== Pseudomonas aeruginosa PA14_02650 (Putative malonate utilization transcriptional regulator) [A0A0H2ZKM4] ==

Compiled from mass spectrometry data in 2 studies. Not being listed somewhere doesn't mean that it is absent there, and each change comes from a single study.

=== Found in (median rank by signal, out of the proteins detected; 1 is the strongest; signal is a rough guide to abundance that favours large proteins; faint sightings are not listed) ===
* cultured cells  #1900 of 3600 (2 studies, 1500 to 2300)

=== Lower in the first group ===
* 24 h carbon starvation (after nitrogen starvation) vs 48 h nitrogen starvation — Pseudomonas aeruginosa UCBPP-PA14 cells in MOPS minimal medium — 2.7× (n=4)
* nutrient-replete growth vs 48 h nitrogen starvation — Pseudomonas aeruginosa UCBPP-PA14 cells in MOPS minimal medium — 2× (n=4)